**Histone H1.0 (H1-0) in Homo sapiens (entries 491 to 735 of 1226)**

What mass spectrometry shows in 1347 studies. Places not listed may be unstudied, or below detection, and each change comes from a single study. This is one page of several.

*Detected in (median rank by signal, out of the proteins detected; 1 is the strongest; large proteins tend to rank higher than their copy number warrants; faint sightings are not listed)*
memory T cells — #1300 of 5500 (1 study)
HFFF-TERT fibroblasts (Homo sapiens with Vaccinia virus) — #1500 of 6900 (2 studies, 1300 to 1700)
PeTa cells — #1100 of 3700 (1 study)
MIA PaCa-2 cells — #1400 of 5600 (10 studies, middle half 970 to 2100)
BE(2)-C cells — #1400 of 5400 (2 studies, 310 to 2400)
motor cortex — #1000 of 3000 (1 study)
SNU-387 cells — #1500 of 6300 (2 studies, 370 to 2500)
myoblasts (Homo sapiens with Zika virus) — #1100 of 3300 (1 study)
THP-1 cells (Homo sapiens with Mycobacterium marinum) — #1000 of 3100 (1 study)
EA.hy926 cells — #1600 of 7900 (2 studies, 1600 to 1700)
CD4+ T cells — #1600 of 7700 (3 studies, 720 to 2400)
SK-MEL-28 cells — #1900 of 11000 (1 study)
A549 cells (Homo sapiens with Severe acute respiratory syndrome coronavirus 2) — #1300 of 4500 (3 studies, 770 to 1500)
A2780 cells — #1600 of 7300 (3 studies, 1400 to 1800)
RKO cells — #1400 of 5200 (9 studies, middle half 1100 to 1500)
C-28/I2 cells — #1200 of 3800 (1 study)
retinal pigment epithelium — #1600 of 7100 (1 study)
trophoblast stem cells — #1400 of 5200 (2 studies, 510 to 2200)
iPSC-derived cardiomyocyte differentiation culture — #1200 of 4400 (1 study)
SNU-C5 cells — #1700 of 8000 (1 study)
ACH-3P cells — #960 of 2600 (1 study)
U1 cells (Homo sapiens with Human immunodeficiency virus 1) — #1500 of 6400 (1 study)
NUGC cells — #900 of 2200 (1 study)
HEK293T cells — #1400 of 5500 (36 studies, middle half 850 to 2000)
LNCaP cells — #1300 of 5000 (8 studies, middle half 940 to 2900)
MCF10A cells — #1500 of 6000 (8 studies, middle half 1100 to 2000)
alveoli — #720 of 1400 (1 study)
OVCAR-8 cells — #1500 of 6000 (3 studies, 630 to 1900)
heart left ventricle — #1100 of 3100 (5 studies, 510 to 2000)
pancreatic duct-like organoids — #1300 of 4200 (1 study)
intrahepatic cholangiocarcinoma cell lines — #1000 of 2700 (1 study)
HEK293 cells — #1500 of 6100 (39 studies, middle half 1000 to 2300)
iPSC-derived myoblasts — #1500 of 5700 (1 study)
regulatory T cells — #1100 of 3100 (1 study)
ABC-1 cells — #1100 of 3300 (1 study)
myoblasts — #1100 of 3400 (1 study)
HFE cells — #810 of 1700 (1 study)
A549-ACE2 cells (Homo sapiens with Severe acute respiratory syndrome coronavirus 2) — #1500 of 5700 (3 studies, 830 to 1800)
DU145 cells — #1600 of 6200 (2 studies, 1400 to 1800)
bronchial epithelial cells — #1200 of 3700 (3 studies, 250 to 2100)
DLD-1 cells — #1300 of 4200 (8 studies, middle half 1100 to 1500)
embryo — #680 of 1200 (1 study)
patient-derived tumoroids — #1600 of 6600 (1 study)
A549-ACE2 cells — #1500 of 5700 (3 studies, 940 to 1600)
T-REx-293 cells — #1900 of 8900 (1 study)
3D intestinal model — #650 of 1100 (1 study)
MOLT-4 cells — #1600 of 6100 (1 study)
drain fluid — #770 of 1500 (1 study)
iris — #1100 of 2800 (1 study)
JeKo-1 cells — #1500 of 5500 (1 study)
monocyte-derived mature dendritic cells (Homo sapiens with Human alphaherpesvirus 2) — #1300 of 3900 (1 study)
gingival crevicular fluid — #610 of 880 (1 study)
sperm — #1300 of 4000 (3 studies, 980 to 1400)
glioblastoma tumor — #1200 of 3100 (1 study)
HFF-1 cells — #1400 of 4700 (4 studies, 630 to 1900)
mature monocyte-derived dendritic cells (Homo sapiens with human herpesvirus 1) — #1300 of 3800 (1 study)
tear fluid — #1100 of 2800 (4 studies, 410 to 2000)
infrarenal aorta — #1000 of 2300 (1 study)
triple-negative breast cancer cells — #990 of 2300 (1 study)
gingiva — #790 of 1400 (1 study)
cardiac fibroblasts — #1300 of 3900 (1 study)
3D intestinal model (Homo sapiens with Entamoeba histolytica) — #740 of 1200 (1 study)
NIH:OVCAR-3 cells — #1500 of 4900 (1 study)
blood serum — #770 of 1300 (1 study)
mature monocyte-derived dendritic cells — #1300 of 3800 (1 study)
WaGa cells (Homo sapiens with Merkel cell polyomavirus) — #1400 of 4200 (1 study)
internal thoracic artery endothelial cells — #1200 of 3000 (1 study)
kidney tubules — #1500 of 5000 (1 study)
Hs 578T cells — #1600 of 5600 (2 studies, 400 to 2800)
NCI-H1568 cells — #1800 of 7200 (1 study)
RPMI-8226 cells — #1700 of 6200 (2 studies, 1100 to 2300)
OE19 cells — #1200 of 3200 (1 study)
endothelial cells — #1100 of 2700 (2 studies, 120 to 2100)
right atrial appendage — #1400 of 3900 (1 study)
hepatic stellate cells — #1800 of 6400 (1 study)
urothelial tumor cells — #1300 of 3700 (1 study)
SCC13 cells — #1500 of 4400 (1 study)
ovarian clear cell carcinoma cells — #1700 of 6100 (1 study)
1BR3-hTERT cells — #1900 of 7400 (1 study)
urothelial tumoroids — #1400 of 3800 (1 study)
Hs 766T cells — #1100 of 2400 (2 studies, 1100 to 1200)
SU-DIPGXIII cells — #1200 of 2600 (1 study)
Huh-7 Lunet cells — #1200 of 2700 (1 study)
AML blasts — #1700 of 5800 (2 studies, 1100 to 2400)
CD8+ T cells — #1100 of 2400 (2 studies, 850 to 1400)
MV4-11 cells — #1900 of 7000 (4 studies, 670 to 4000)
HFFF2 cells — #1900 of 6700 (1 study)
RMG-1 cells — #1200 of 2500 (1 study)
induced pluripotent stem cells — #2000 of 7300 (13 studies, middle half 1500 to 3700)
DKFZ-BT66 cells — #1800 of 5700 (1 study)
endometrial stromal cells — #830 of 1300 (1 study)
CHME3 cells — #1400 of 3800 (1 study)
HepaRG cells — #1100 of 2200 (2 studies, 990 to 1200)
coronary artery endothelial cells — #1500 of 3900 (2 studies, 1400 to 1600)
NCI-H660 cells — #2300 of 9500 (1 study)
RD cells (Homo sapiens with Enterovirus A71) — #1200 of 2600 (1 study)
skeletal muscle myotubes — #1400 of 3400 (2 studies, 790 to 2000)
AML cells — #1800 of 5400 (2 studies, 230 to 3300)
embryoid bodies — #2100 of 7200 (1 study)
pleura — #1800 of 5500 (1 study)
meningioma — #1100 of 2100 (1 study)
myospheres — #1200 of 2500 (1 study)
JJN-3 cells — #2300 of 8400 (1 study)
OV231 cells — #2100 of 7200 (1 study)
HCC1937 cells — #1600 of 4100 (1 study)
surgical drain fluid — #1000 of 1700 (1 study)
fibroblasts (Homo sapiens with Human betaherpesvirus 5) — #2100 of 6900 (1 study)
H460 cells — #1400 of 3000 (1 study)
SKM-1 cells — #2000 of 6000 (1 study)
SW1990 cells — #2100 of 7000 (1 study)
monocyte-derived mature dendritic cells — #1600 of 3900 (1 study)
monocyte-derived mature dendritic cells (Homo sapiens with Human alphaherpesvirus 1) — #1600 of 3900 (1 study)
colorectal cancer organoids — #1700 of 4600 (4 studies, 570 to 4300)
HFFF2 cells (Homo sapiens with Human betaherpesvirus 5) — #2100 of 6800 (1 study)
Expi293F cells — #1500 of 3400 (1 study)
A549 cells (Homo sapiens with Human adenovirus C serotype 5) — #1900 of 5600 (1 study)
cancer-associated fibroblasts — #2100 of 6700 (2 studies, 1800 to 2400)
HCT-15 cells — #2000 of 5900 (2 studies, 1400 to 2600)
NCI-H838 cells — #1500 of 3100 (1 study)
pancreatic cancer cell lines — #1600 of 3500 (1 study)
U-87 MG cells — #2300 of 7400 (3 studies, 1500 to 2700)
iPSC-derived neuronal cells — #2300 of 7600 (1 study)
fibroblasts (Homo sapiens with Murine respirovirus) — #2300 of 7300 (1 study)
blood — #1600 of 3400 (1 study)
meibomian gland carcinoma cells — #1600 of 3800 (1 study)
PEER cells — #1600 of 3400 (1 study)
kidney tubular epithelial cells — #2600 of 9200 (1 study)
MEL202 R625G-DEG cells — #2400 of 7900 (1 study)
giant cell tumor of bone cells — #2300 of 7000 (1 study)
WM239A cells — #2300 of 7200 (1 study)
temporal lobe — #1700 of 3800 (1 study)
PANC-1 and stellate cell co-culture — #1300 of 2200 (1 study)
foreskin fibroblasts — #2000 of 5100 (2 studies, 880 to 3100)
macrophages — #1700 of 3900 (1 study)
HUVEC-CS cells — #2200 of 5900 (1 study)
N/TERT keratinocytes — #1900 of 4700 (1 study)
A549 cells (Homo sapiens with Simian adenovirus Y25 with Severe acute respiratory syndrome coronavirus 2) — #2300 of 6400 (1 study)
epidermis of skin equivalent — #1700 of 3700 (1 study)
ACHN cells — #1700 of 3400 (1 study)
MKN cells — #1300 of 2200 (1 study)
QH cells — #1700 of 3500 (1 study)
U-937 cells — #2000 of 4900 (7 studies, 240 to 2400)
ChiPS4 cells — #1800 of 3900 (1 study)
bronchial epithelial cells (Homo sapiens with Severe acute respiratory syndrome coronavirus 2) — #2100 of 5400 (1 study)
podocytes — #1600 of 2900 (1 study)
NCI-H1650 cells — #1700 of 3300 (1 study)
dental pulp stem cells — #1900 of 4400 (1 study)
B cells — #2100 of 4900 (2 studies, 840 to 3300)
KURAMOCHI cells — #2100 of 5100 (1 study)
A549-hACE2 cells (Homo sapiens with Severe acute respiratory syndrome coronavirus 2) — #2400 of 6700 (1 study)
HFFF-TERT fibroblasts (Homo sapiens with Human betaherpesvirus 5) — #2500 of 7000 (2 studies, 2200 to 2800)
hESC-derived organoids — #2500 of 7200 (1 study)
Patu-T cells — #1600 of 2800 (1 study)
adipocytes — #1800 of 3700 (2 studies, 1700 to 2000)
aortic smooth muscle cells — #2200 of 5300 (1 study)
HFF-1 cells (Homo sapiens with Monkeypox virus) — #1700 of 3000 (1 study)
Jurkat cells — #2500 of 6500 (11 studies, middle half 1600 to 3200)
A549-hACE2 cells — #2500 of 6700 (1 study)
A549 cells (Homo sapiens with Influenza B virus) — #2300 of 5300 (1 study)
olfactory neuroepithelial cells — #1700 of 2900 (1 study)
iPSC-derived astrocytes — #2500 of 6800 (4 studies, 270 to 4400)
CFPAC-1 cells — #1500 of 2200 (2 studies, 1300 to 1600)
SK-MEL-239 cells — #2100 of 4700 (1 study)
bronchial epithelial cells (Homo sapiens with Severe acute respiratory syndrome-related coronavirus) — #2300 of 5400 (1 study)
Flp-In T-REx 293 cells — #2900 of 8300 (1 study)
hematopoietic stem cells — #1900 of 3500 (1 study)
stem cell-derived cerebral organoids — #2400 of 5600 (1 study)
glioblastoma stem cells — #1600 of 2500 (1 study)
WPMY-1 cells — #1800 of 3100 (1 study)
QBI-293 cells — #2700 of 7000 (1 study)
SGBS preadipocytes — #1700 of 2600 (1 study)
H9 embryonic stem cells — #2200 of 4600 (1 study)
HBEC3-KT cells — #2200 of 4600 (1 study)
blastocyst — #2500 of 5800 (1 study)
lung microvascular endothelial cells — #2200 of 4600 (1 study)
HMEC-1 cells — #1900 of 3300 (1 study)
urothelial cells — #2900 of 7500 (1 study)
urothelial cells (Homo sapiens with BK polyomavirus) — #2900 of 7500 (1 study)
low-density neutrophils — #1900 of 3200 (1 study)
osteoblasts — #2800 of 7100 (1 study)
neuroepithelial stem cells — #1900 of 3200 (1 study)
NB4 cells — #2400 of 4900 (2 studies, 1800 to 2900)
PL45 cells — #1700 of 2500 (1 study)
Kasumi-1 cells — #2500 of 5200 (2 studies, 2300 to 2700)
cervical squamous cell carcinoma cells — #2800 of 6300 (1 study)
IGROV1 cells — #2500 of 5200 (1 study)
iPSC-derived astrocytes (Homo sapiens with JC polyomavirus) — #3000 of 7600 (1 study)
Ewing sarcoma cells — #3000 of 7300 (1 study)
iPSC-derived retinal pigment epithelium — #3100 of 7600 (1 study)
Caki-2 cells — #2000 of 3300 (1 study)
ARPE-19 cells — #2900 of 6600 (2 studies, 2300 to 3400)
cytotrophoblast progenitor cells — #1900 of 2900 (1 study)
PL-21 cells — #2700 of 5700 (1 study)
CD8+ CAR-T cells — #2900 of 6400 (1 study)
tumor pericytes — #2700 of 5600 (1 study)
GP2d cells — #3000 of 6700 (1 study)
MRC-5 cells — #2500 of 4700 (2 studies, 1500 to 3500)
1321N1 cells — #3800 of 11000 (1 study)
HEK293 Flp-In cells — #3400 of 8400 (1 study)
OCI-AML3 cells — #2600 of 5200 (2 studies, 1000 to 4200)
HPNE cells — #2600 of 4900 (1 study)
lentoid bodies — #3400 of 8700 (1 study)
CCRF-CEM cells — #2200 of 3600 (1 study)
THP-1 macrophages (Homo sapiens with Vaccinia virus) — #3100 of 7200 (1 study)
activated CD4+ T cells — #2200 of 3400 (1 study)
CD4+ CAR-T cells — #2700 of 5100 (1 study)
GAMG cells — #3300 of 7400 (1 study)
H226 cells — #2200 of 3100 (1 study)
gingival fibroblasts (Homo sapiens with Human alphaherpesvirus 1) — #2800 of 5200 (1 study)
NLF cells — #2400 of 3600 (1 study)
bone marrow mesenchymal stem cells — #3000 of 5500 (2 studies, 1800 to 4200)
renal proximal tubular epithelial cells — #3500 of 7500 (1 study)
bone marrow stromal stem cells — #2500 of 3700 (1 study)
DKFZ-BT40 cells — #3100 of 5600 (1 study)
MRC-5 cells (Homo sapiens with Simian adenovirus Y25 with Severe acute respiratory syndrome coronavirus 2) — #3200 of 5900 (1 study)
glioma stem cells — #3900 of 8500 (2 studies, 3000 to 4800)
LM2 cells — #3700 of 7400 (1 study)
HK-2 cells (Homo sapiens with Severe acute respiratory syndrome coronavirus 2) — #2800 of 4300 (1 study)
EGI-1 cells — #3300 of 5800 (1 study)
HCCLM3 cells — #3400 of 5800 (1 study)
HEK293A cells — #3000 of 4400 (1 study)
Flp-In 293 cells — #4000 of 7700 (1 study)
OVSAHO cells — #3300 of 5000 (1 study)
A673 cells — #3600 of 5900 (2 studies, 2800 to 4400)
UM-UC-3 cells — #3400 of 5200 (1 study)
renal proximal tubular epithelial cells (Homo sapiens with BK polyomavirus) — #4100 of 7500 (1 study)
U251 cells — #3500 of 5400 (1 study)
EBC-1 cells — #4200 of 7100 (1 study)
Hep3B2.1-7 cells — #4100 of 6600 (1 study)
cholangiocytes — #4300 of 7500 (1 study)
LP-1 cells — #4600 of 8100 (1 study)
osteosarcoma cells — #4300 of 7100 (1 study)
cultured breast cell line — #4300 of 6900 (1 study)
OV81.2 cells — #4700 of 7200 (1 study)
SaOS-2 cells — #4900 of 7000 (1 study)
OCI-Ly1 cells — #5300 of 7900 (1 study)

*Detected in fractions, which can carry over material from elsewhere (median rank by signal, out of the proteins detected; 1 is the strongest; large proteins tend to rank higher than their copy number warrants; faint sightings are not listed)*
UL3 cells, acid-soluble proteins — #2 of 340 (1 study)
MDA-MB-231 cells, perchloric acid-soluble fraction — #8 of 540 (1 study)
foreskin fibroblasts, nucleus — #33 of 4500 (1 study)
MDA-MB-231 cells, nucleus — #37 of 4600 (1 study)
U-87 MG cells, histones — #18 of 320 (1 study)
RL95-2 cells, extracellular vesicles — #40 of 1400 (1 study)
metastatic melanoma tissue, extracellular vesicles — #110 of 6000 (1 study)
cerebral cortex, sarkosyl-insoluble fraction — #61 of 1800 (1 study)
cerebral cortex, microvessels — #110 of 6100 (1 study)